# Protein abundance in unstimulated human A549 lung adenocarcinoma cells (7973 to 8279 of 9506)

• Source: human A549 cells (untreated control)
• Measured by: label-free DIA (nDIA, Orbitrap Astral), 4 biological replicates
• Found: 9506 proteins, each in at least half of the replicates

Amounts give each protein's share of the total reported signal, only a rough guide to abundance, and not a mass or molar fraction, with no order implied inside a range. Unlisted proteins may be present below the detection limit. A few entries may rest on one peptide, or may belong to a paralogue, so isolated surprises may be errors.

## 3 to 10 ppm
• AADAT [Q8N5Z0]
• ABCA3 [Q99758]
• ABCD1 [P33897]
• ABRAXAS1 [Q6UWZ7]
• ACOT4 [Q8N9L9]
• ACY3 [Q96HD9]
• ADAT1 [Q9BUB4]
• ADCK1 [Q86TW2]
• ADSS1 [Q8N142]
• AKIP1 [Q9NQ31]
• ALG12 [Q9BV10]
• ALKBH1 [Q13686]
• APBA3 [O96018]
• APPBP2 [Q92624]
• ARF1 [P84077]
• B3GNT3 [Q9Y2A9]
• B9D1 [Q9UPM9]
• BDP1 [A6H8Y1]
• BMP1 [P13497]
• BNIP3L [O60238]
• BOK [Q9UMX3]
• BTN3A3 [O00478]
• C18orf32 [Q8TCD1]
• C1orf43 [Q9BWL3]
• C1RL [Q9NZP8]
• C2orf68 [Q2NKX9]
• C4orf33 [Q8N1A6]
• CCDC28A [Q8IWP9]
• CDK19 [Q9BWU1]
• CDK2AP1 [O14519]
• CEBPD [P49716]
• CEND1 [Q8N111]
• CENPO [Q9BU64]
• CEP112 [Q8N8E3]
• CEP120 [Q8N960]
• CFAP97 [Q9P2B7]
• CFLAR [O15519]
• CHD6 [Q8TD26]
• CHFR [Q96EP1]
• CHKB [Q9Y259]
• CLSTN1 [O94985]
• CLUAP1 [Q96AJ1]
• COL5A1 [P20908]
• COL5A3 [P25940]
• COPZ2 [Q9P299]
• COQ10A [Q96MF6]
• CP [P00450]
• CRYAA [P02489]
• CTBS [Q01459]
• CTC1 [Q2NKJ3]
• CTDSPL [O15194]
• CYB561 [P49447]
• CYB561A3 [Q8NBI2]
• CYB5R2 [Q6BCY4]
• CYTH1 [Q15438]
• DAPK2 [Q9UIK4]
• DCLK2 [Q8N568]
• DDX12P [Q92771]
• DES [P17661]
• DGKQ [P52824]
• DIP2C [Q9Y2E4]
• DNAJC14 [Q6Y2X3]
• DNAJC25 [Q9H1X3]
• DPF1 [Q92782]
• DPH3 [Q96FX2]
• DSC3 [Q14574]
• DTD2 [Q96FN9]
• DTL [Q9NZJ0]
• DYRK2 [Q92630]
• ELOVL7 [A1L3X0]
• ENTR1 [Q96C92]
• EXO1 [Q9UQ84]
• EYA4 [O95677]
• EZH1 [Q92800]
• F13A1 [P00488]
• FAAP24 [Q9BTP7]
• FAM171A1 [Q5VUB5]
• FAM171A2 [A8MVW0]
• FANCF [Q9NPI8]
• FANCL [Q9NW38]
• FBH1 [Q8NFZ0]
• FBXL15 [Q9H469]
• FBXL3 [Q9UKT7]
• FBXW8 [Q8N3Y1]
• FEM1C [Q96JP0]
• FERRY3 [Q9NQ89]
• FHIT [P49789]
• FKTN [O75072]
• FMNL3 [Q8IVF7]
• FOXA2 [Q9Y261]
• FZD6 [O60353]
• GAB2 [Q9UQC2]
• GALNT13 [Q8IUC8]
• GARRE1 [O15063]
• GLIS3 [Q8NEA6]
• GLUD2 [P49448]
• GORAB [Q5T7V8]
• GPATCH3 [Q96I76]
• GPBP1 [Q86WP2]
• GPBP1L1 [Q9HC44]
• GPRC5B [Q9NZH0]
• GSTA4 [O15217]
• GTF2IRD1 [Q9UHL9]
• H2BK1 [A0A2R8Y619]
• HACE1 [Q8IYU2]
• HIVEP2 [P31629]
• HPS1 [Q92902]
• HYCC2 [Q8IXS8]
• HYKK [A2RU49]
• ICAM1 [P05362]
• IFIH1 [Q9BYX4]
• IGSF11 [Q5DX21]
• IL1RAP [Q9NPH3]
• IL4R [P24394]
• IRF5 [Q13568]
• ITFG2 [Q969R8]
• JADE3 [Q92613]
• JMJD4 [Q9H9V9]
• KCTD21 [Q4G0X4]
• KIAA0930 [Q6ICG6]
• KIAA1549 [Q9HCM3]
• KICS2 [Q96MD2]
• KIZ [Q2M2Z5]
• KLHDC3 [Q9BQ90]
• KLHL21 [Q9UJP4]
• KLHL4 [Q9C0H6]
• KRT17 [Q04695]
• KRT3 [P12035]
• LGALS2 [P05162]
• LIMK1 [P53667]
• LIPH [Q8WWY8]
• LIPT2 [A6NK58]
• LMBRD2 [Q68DH5]
• LTO1 [Q8WV07]
• LYSMD1 [Q96S90]
• LYSMD3 [Q7Z3D4]
• LZTS2 [Q9BRK4]
• MAF1 [Q9H063]
• MAGED4 [Q96JG8]
• MAN2B2 [Q9Y2E5]
• MAP1A [P78559]
• MAP3K11 [Q16584]
• MCRIP2 [Q9BUT9]
• METTL15P1 [P0C7V9]
• MFAP3 [P55082]
• MIER2 [Q8N344]
• MIGA1 [Q8NAN2]
• MKNK1 [Q9BUB5]
• MPND [Q8N594]
• MRNIP [Q6NTE8]
• MSANTD2 [Q6P1R3]
• MSL3 [Q8N5Y2]
• MT-ND6 [P03923]
• MTCL3 [Q5TF21]
• NBDY [A0A0U1RRE5]
• NCKAP5L [Q9HCH0]
• NCOA4 [Q13772]
• NDRG4 [Q9ULP0]
• NECTIN1 [Q15223]
• NEFL [P07196]
• NEK4 [P51957]
• NET1 [Q7Z628]
• NFIX [Q14938]
• NKIRAS1 [Q9NYS0]
• NTN4 [Q9HB63]
• NTRK3 [Q16288]
• OGFRL1 [Q5TC84]
• OSCP1 [Q8WVF1]
• PADI2 [Q9Y2J8]
• PAGR1 [Q9BTK6]
• PDCD7 [Q8N8D1]
• PDE4B [Q07343]
• PDE8B [O95263]
• PDGFD [Q9GZP0]
• PDK2 [Q15119]
• PDK4 [Q16654]
• PEMT [Q9UBM1]
• PET117 [Q6UWS5]
• PEX12 [O00623]
• PEX7 [O00628]
• PHETA1 [Q8N4B1]
• PHF12 [Q96QT6]
• PIAS4 [Q8N2W9]
• PICK1 [Q9NRD5]
• PIGX [Q8TBF5]
• PIP4P2 [Q8N4L2]
• PITPNM2 [Q9BZ72]
• PLEKHM1 [Q9Y4G2]
• PLLP [Q9Y342]
• PLXNB1 [O43157]
• PLXND1 [Q9Y4D7]
• POMT2 [Q9UKY4]
• PPP2R3C [Q969Q6]
• PROS1 [P07225]
• PROSER1 [Q86XN7]
• QPRT [Q15274]
• R3HDM2 [Q9Y2K5]
• RAB28 [P51157]
• RAD9A [Q99638]
• RASA3 [Q14644]
• RBL2 [Q08999]
• RFFL [Q8WZ73]
• RFX7 [Q2KHR2]
• RFXAP [O00287]
• RLIM [Q9NVW2]
• RNF121 [Q9H920]
• RNF13 [O43567]
• RNF141 [Q8WVD5]
• RNFT1 [Q5M7Z0]
• RPGR [Q92834]
• RPGRIP1L [Q68CZ1]
• RPS6KC1 [Q96S38]
• RSPO3 [Q9BXY4]
• RWDD3 [Q9Y3V2]
• S100PBP [Q96BU1]
• S1PR3 [Q99500]
• SAPCD2 [Q86UD0]
• SCAI [Q8N9R8]
• SCNM1 [Q9BWG6]
• SDK1 [Q7Z5N4]
• SEC14L4 [Q9UDX3]
• SENP6 [Q9GZR1]
• SERINC3 [Q13530]
• SESN2 [P58004]
• SGK2 [Q9HBY8]
• SH3BP5L [Q7L8J4]
• SIK2 [Q9H0K1]
• SIVA1 [O15304]
• SKIL [P12757]
• SKP2 [Q13309]
• SLC16A4 [O15374]
• SLC23A1 [Q9UHI7]
• SLC25A21 [Q9BQT8]
• SLC25A38 [Q96DW6]
• SLC35G2 [Q8TBE7]
• SLC38A7 [Q9NVC3]
• SLC38A9 [Q8NBW4]
• SLC43A1 [O75387]
• SLC9A8 [Q9Y2E8]
• SMURF2 [Q9HAU4]
• SNAPC5 [O75971]
• SNCB [Q16143]
• SNX21 [Q969T3]
• SOX12 [O15370]
• SPA17 [Q15506]
• SPP1 [P10451]
• SSBP4 [Q9BWG4]
• STARD10 [Q9Y365]
• STRIP2 [Q9ULQ0]
• STX2 [P32856]
• STYX [Q8WUJ0]
• SUSD5 [O60279]
• SYBU [Q9NX95]
• SYP [P08247]
• SYT3 [Q9BQG1]
• SYTL4 [Q96C24]
• TAPBPL [Q9BX59]
• TBC1D25 [Q3MII6]
• TCEAL9 [Q9UHQ7]
• TCF4 [P15884]
• TGFBR2 [P37173]
• TM2D1 [Q9BX74]
• TM7SF3 [Q9NS93]
• TMBIM1 [Q969X1]
• TMCC1 [O94876]
• TMCO3 [Q6UWJ1]
• TMEM101 [Q96IK0]
• TMEM131L [A2VDJ0]
• TMEM147 [Q9BVK8]
• TMEM208 [Q9BTX3]
• TMEM254 [Q8TBM7]
• TMEM50B [P56557]
• TMEM54 [Q969K7]
• TMEM59 [Q9BXS4]
• TNNT1 [P13805]
• TOB1 [P50616]
• TPGS1 [Q6ZTW0]
• TRIM34 [Q9BYJ4]
• TRIM7 [Q9C029]
• TSC22D3 [Q99576]
• TSTD2 [Q5T7W7]
• TTC14 [Q96N46]
• TXNDC11 [Q6PKC3]
• UBN1 [Q9NPG3]
• UBXN2A [P68543]
• USP27X [A6NNY8]
• VGLL4 [Q14135]
• WDR25 [Q64LD2]
• WDR53 [Q7Z5U6]
• ZBED4 [O75132]
• ZBTB9 [Q96C00]
• ZC3H12A [Q5D1E8]
• ZHX1-C8orf76 [Q96EF9]
• ZKSCAN1 [P17029]
• ZNF131 [P52739]
• ZNF174 [Q15697]
• ZNF219 [Q9P2Y4]
• ZNF3 [P17036]
• ZNF362 [Q5T0B9]
• ZNF460 [Q14592]
• ZNF462 [Q96JM2]
• ZNF496 [Q96IT1]
• ZNF516 [Q92618]
• ZNF524 [Q96C55]
• ZNF595 [Q8IYB9]
• ZNF655 [Q8N720]
• ZRSR2 [Q15696]